PF3D7_0910600, SNARE protein, Plasmodium falciparum [Q8I346]

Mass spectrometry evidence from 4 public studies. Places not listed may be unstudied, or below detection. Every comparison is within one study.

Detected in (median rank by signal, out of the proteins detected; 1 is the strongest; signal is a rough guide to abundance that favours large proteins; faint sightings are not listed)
• stage V gametocytes: #1200 of 2300 (1 study)
• cultured cells: #2200 of 4100 (1 study)
• asexual blood stage (Plasmodium falciparum with Homo sapiens): #2600 of 5900 (1 study)

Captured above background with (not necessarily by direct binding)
• streptavidin pull-downs from Plasmodium falciparum PfPhIL1-BirA-GFP blood-stage parasites vs streptavidin pull-downs from Plasmodium falciparum 3D7 blood-stage parasites | PhIL1-BirA-GFP with biotin vs wild-type 3D7 with biotin | 3.2-fold (n=2)